**Plasma small molecules in fasted young adult male Cre-negative mice from a liver-specific GHR knockout colony**

Hepatocyte-specific deletion of the growth hormone receptor removes most circulating IGF-1 while leaving GH signalling intact in other tissues. The males sampled here come from such a colony but lack the Cre transgene, so their liver receptor is intact. Their plasma was collected after a 4-hour fast and measured by positive-mode reversed-phase LC-MS.

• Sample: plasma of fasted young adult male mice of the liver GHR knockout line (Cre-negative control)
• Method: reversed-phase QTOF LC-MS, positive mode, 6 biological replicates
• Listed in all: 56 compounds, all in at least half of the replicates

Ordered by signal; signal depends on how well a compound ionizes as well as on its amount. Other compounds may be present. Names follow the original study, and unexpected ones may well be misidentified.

• Leucine
• Isoleucine
• Tyrosine
• Butyrylcarnitine (tentative)
• Glucose
• LPC 16:0
• CAR 3:0 (tentative)
• Creatine
• Carnitine
• MG 18:1
• Pyridoxal
• Valine
• 5-Aminopentanoic acid
• Cholesterol
• Hexanoylcarnitine (tentative)
• Tryptophan
• Pantothenic acid
• Pipecolic acid
• Phenylalanine
• Citric acid
• Proline
• Isovalerylcarnitine (tentative)
• Thymidine
• Azelaic acid
• Uric acid
• N-Acetylserine
• Prostaglandin E2
• N-Acetyltryptophan
• 5-Hydroxytryptophan
• 2-Hydroxyquinoline
• Deoxyuridine
• Elaidic acid
• N-Acetylphenylalanine
• LPC 20:0
• Urocanic acid
• Sarcosine
• Suberic acid
• AMP
• Methyl indole-3-acetate
• Glutathione disulfide
• Epinephrine
• Lysine
• Choline
• 1-Methyladenosine
• 3-Hydroxybenzaldehyde
• Guanine
• Progesterone
• Uridine
• 1-Methylnicotinamide
• CAR 12:0
• 4-Pyridoxic acid
• DG 16:0_16:0
• LPE 18:0
• Deoxyguanosine
• Norepinephrine
• Ornithine

Leucine and isoleucine dominate, with tyrosine, butyrylcarnitine, glucose and lysophosphatidylcholine 16:0 next. Because ionisation efficiency varies widely between compounds, positions in this ranking should not be read as concentrations.